Mouse brain lysate proteins captured by biotinylated poly-dG versus poly-dA oligonucleotides

Detergent lysates of brain from 16-week-old C57BL/6J mice were incubated with biotinylated 15-mer poly-dG or poly-dA DNA, and the bound proteins were recovered on streptavidin beads. Runs of guanine are recognised by the lysosomal membrane proteins LAMP2C and SIDT2 during RNautophagy, a pathway in which lysosomes take up RNA directly. Poly-dA serves as the control because those receptors do not bind it. The screen was designed to find helicases and other proteins that prefer guanine-rich nucleic acid.

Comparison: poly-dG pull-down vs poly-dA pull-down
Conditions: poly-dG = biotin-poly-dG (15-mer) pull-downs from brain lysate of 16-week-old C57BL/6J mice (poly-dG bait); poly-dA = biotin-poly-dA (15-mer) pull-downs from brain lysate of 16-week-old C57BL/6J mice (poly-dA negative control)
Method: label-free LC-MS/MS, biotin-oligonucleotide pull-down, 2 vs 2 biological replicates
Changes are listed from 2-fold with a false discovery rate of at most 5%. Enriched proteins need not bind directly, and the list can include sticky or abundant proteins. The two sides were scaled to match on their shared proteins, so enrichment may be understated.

Of 1218 proteins tested, 86 were enriched.

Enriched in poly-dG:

| gene | description | factor | same direction in |
| --- | --- | --- | --- |
| Usp10 | Ubiquitin carboxyl-terminal hydrolase 10 | 79-fold | 2/2 |
| Fip1l1 | Pre-mRNA 3'-end-processing factor FIP1 | 71-fold | 2/2 |
| Snrnp70 | U1 small nuclear ribonucleoprotein 70 kDa | 70-fold | 2/2 |
| Tars2 | Threonine--tRNA ligase, mitochondrial | 43-fold | 2/2 |
| Snrpd3 | Small nuclear ribonucleoprotein Sm D3 | 40-fold | 2/2 |
| Ccar1 | Cell division cycle and apoptosis regulator protein 1 | 39-fold | 2/2 |
| Snrpe | Small nuclear ribonucleoprotein E | 39-fold | 2/2 |
| Gabra2 | Gamma-aminobutyric acid receptor subunit alpha-2 | 33-fold | 2/2 |
| G3bp2 | Ras GTPase-activating protein-binding protein 2 | 32-fold | 2/2 |
| Caprin1 | Caprin-1 | 30-fold | 2/2 |
| G3bp1 | Ras GTPase-activating protein-binding protein 1 | 28-fold | 2/2 |
| Pip5k1a | Phosphatidylinositol 4-phosphate 5-kinase type-1 alpha | 26-fold | 2/2 |
| Snrpb | Small nuclear ribonucleoprotein-associated protein B | 25-fold | 2/2 |
| Polr3d | DNA-directed RNA polymerase III subunit RPC4 | 25-fold | 2/2 |
| Eif3e | Eukaryotic translation initiation factor 3 subunit E | 24-fold | 2/2 |
| Prmt5 | Protein arginine N-methyltransferase 5 | 23-fold | 2/2 |
| Gtf3c1 | General transcription factor 3C polypeptide 1 | 23-fold | 2/2 |
| Thrap3 | Thyroid hormone receptor-associated protein 3 | 22-fold | 2/2 |
| Fus | RNA-binding protein FUS | 22-fold | 2/2 |
| Top1 | DNA topoisomerase 1 | 22-fold | 2/2 |
| Hnrnpul1 | Heterogeneous nuclear ribonucleoprotein U-like protein 1 | 20-fold | 2/2 |
| Rbm27 | RNA-binding protein 27 | 19-fold | 2/2 |
| Smarca2 | SWI/SNF-related matrix-associated actin-dependent regulator of chromatin subfamily A member 2 | 19-fold | 2/2 |
| Prrc2c | Protein PRRC2C | 19-fold | 2/2 |
| Pnpla6 | Patatin-like phospholipase domain-containing protein 6 | 17-fold | 2/2 |
| Gabra5 | Gamma-aminobutyric acid receptor subunit alpha-5 | 16-fold | 2/2 |
| Mctp1 | Multiple C2 and transmembrane domain-containing protein 1 | 16-fold | 2/2 |
| Cpsf6 | Cleavage and polyadenylation specificity factor subunit 6 | 15-fold | 2/2 |
| Uqcc2 | Ubiquinol-cytochrome c reductase complex assembly factor 2 | 15-fold | 2/2 |
| Gnl1 | Guanine nucleotide-binding protein-like 1 | 14-fold | 2/2 |
| Mtmr1 | Phosphatidylinositol-3-phosphate phosphatase MTMR1 | 14-fold | 2/2 |
| Ddx3y | ATP-dependent RNA helicase DDX3Y | 14-fold | 2/2 |
| Gtf3c5 | General transcription factor 3C polypeptide 5 | 13-fold | 2/2 |
| Gtf3c4 | General transcription factor 3C polypeptide 4 | 13-fold | 2/2 |
| Vangl2 | Vang-like protein 2 | 13-fold | 2/2 |
| Nufip2 | FMR1-interacting protein NUFIP2 | 13-fold | 2/2 |
| Chd4 | Chromodomain-helicase-DNA-binding protein 4 | 13-fold | 2/2 |
| Erh | Enhancer of rudimentary homolog | 13-fold | 2/2 |
| Pip5k1c | Phosphatidylinositol 4-phosphate 5-kinase type-1 gamma | 12-fold | 2/2 |
| Kcnt1 | Potassium channel subfamily T member 1 | 12-fold | 2/2 |
| Alyref | THO complex subunit 4 | 12-fold | 2/2 |
| Tefm | Transcription elongation factor, mitochondrial | 12-fold | 2/2 |
| Serbp1 | SERPINE1 mRNA-binding protein 1 | 11-fold | 2/2 |
| Chadl | Chondroadherin-like protein | 11-fold | 2/2 |
| Myef2 | Myelin expression factor 2 | 11-fold | 2/2 |
| Nudt21 | Cleavage and polyadenylation specificity factor subunit 5 | 11-fold | 2/2 |
| Mrps22 | Small ribosomal subunit protein mS22 | 11-fold | 2/2 |
| Snrpf | Small nuclear ribonucleoprotein F | 10-fold | 2/2 |
| Cacnb2 | Voltage-dependent L-type calcium channel subunit beta-2 | 10-fold | 2/2 |
| Tut7 | Terminal uridylyltransferase 7 | 10-fold | 2/2 |
| Lrpprc | Leucine-rich PPR motif-containing protein, mitochondrial | 9.1-fold | 2/2 |
| Brsk1 | Serine/threonine-protein kinase BRSK1 | 8.7-fold | 2/2 |
| Jph3 | Junctophilin-3 | 8.6-fold | 2/2 |
| Slc4a4 | Electrogenic sodium bicarbonate cotransporter 1 | 8.3-fold | 2/2 |
| Habp4 | Intracellular hyaluronan-binding protein 4 | 8.3-fold | 2/2 |
| Eif4b | Eukaryotic translation initiation factor 4B | 8.2-fold | 2/2 |
| Hnrnpul2 | Heterogeneous nuclear ribonucleoprotein U-like protein 2 | 7.9-fold | 2/2 |
| Spon1 | Spondin-1 | 7.8-fold | 2/2 |
| Pars2 | Probable proline--tRNA ligase, mitochondrial | 7.7-fold | 2/2 |
| Gabra3 | Gamma-aminobutyric acid receptor subunit alpha-3 | 7.6-fold | 2/2 |
| Prrc2a | Protein PRRC2A | 7.6-fold | 2/2 |
| Wdr33 | pre-mRNA 3' end processing protein WDR33 | 7.4-fold | 2/2 |
| Tln2 | Talin-2 | 7.1-fold | 2/2 |
| FAM120A | Constitutive coactivator of PPAR-gamma-like protein 1 | 7-fold | 2/2 |
| Rapgef2 | Rap guanine nucleotide exchange factor 2 | 6.9-fold | 2/2 |
| Polr2a | DNA-directed RNA polymerase II subunit RPB1 | 6.8-fold | 2/2 |
| Gpr158 | Metabotropic glycine receptor | 6.6-fold | 2/2 |
| Klc2 | Kinesin light chain 2 | 6.5-fold | 2/2 |
| U2af1 | Splicing factor U2AF 35 kDa subunit | 6.5-fold | 2/2 |

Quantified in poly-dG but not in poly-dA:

| gene name | description | replicates detected |
| --- | --- | --- |
| Ccar2 | Cell cycle and apoptosis regulator protein 2 | 2/2 |
| Kcnab3 | Voltage-gated potassium channel subunit beta-3 | 2/2 |
| Nsun2 | RNA cytosine C(5)-methyltransferase NSUN2 | 2/2 |
| Kcnn2 | Small conductance calcium-activated potassium channel protein 2 | 2/2 |
| Srrt | Serrate RNA effector molecule homolog | 2/2 |
| Unc80 | Protein unc-80 homolog | 2/2 |
| Kcnq5 | Potassium voltage-gated channel subfamily KQT member 5 | 2/2 |
| Psme4 | Proteasome activator complex subunit 4 | 2/2 |
| Seh1l | Nucleoporin SEH1 | 2/2 |
| Sphk2 | Sphingosine kinase 2 | 2/2 |
| Stt3b | Dolichyl-diphosphooligosaccharide--protein glycosyltransferase subunit STT3B | 2/2 |
| Wdr6 | tRNA (34-2'-O)-methyltransferase regulator WDR6 | 2/2 |
| Lig3 | DNA ligase 3 | 2/2 |
| Sulf2 | Extracellular sulfatase Sulf-2 | 2/2 |
| Smarca4 | SWI/SNF-related matrix-associated actin-dependent regulator of chromatin subfamily A member 4 | 2/2 |
| Polr2g | DNA-directed RNA polymerase II subunit RPB7 | 2/2 |
| Extl3 | Exostosin-like 3 | 2/2 |

Proteins enriched on poly-dG are dominated by RNA-processing factors: Sm core proteins (Snrpb, Snrpd3, Snrpe) and U1-70K, the polyadenylation factors Fip1l1 and Cpsf6, and the stress-granule proteins G3bp1, G3bp2 and Caprin1 together with Usp10. Several membrane proteins, such as GABA-A receptor subunits and potassium channel subunits, are also enriched and may come along in detergent-solubilised complexes rather than binding the oligonucleotide directly. Binding to a synthetic DNA bait in lysate shows affinity in vitro, not an interaction inside cells.